# Dmel\CG4586 (Acyl-coenzyme A oxidase) in Drosophila melanogaster

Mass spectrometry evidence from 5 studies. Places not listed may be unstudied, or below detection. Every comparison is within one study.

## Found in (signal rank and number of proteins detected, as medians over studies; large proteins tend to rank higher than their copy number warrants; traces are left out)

* prepupa | no. 880 of 6900 (1 study)
* flight muscle | no. 870 of 2200 (1 study)
* larva | no. 2100 of 5100 (2 studies, 1800 to 2400)
* head | no. 3100 of 5300 (1 study)

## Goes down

* POLγ exonuclease-deficient mtDNA mutator vs tamas wild-type control [fat body of third instar Drosophila melanogaster larvae]: 3x (n=4)
* POLγ exonuclease-deficient mtDNA mutator vs tamas wild-type control [whole third instar Drosophila melanogaster larvae]: 2.1x (n=4)

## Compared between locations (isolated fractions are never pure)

* jump muscle vs flight muscle [Drosophila melanogaster]: 1.8x higher (n=2)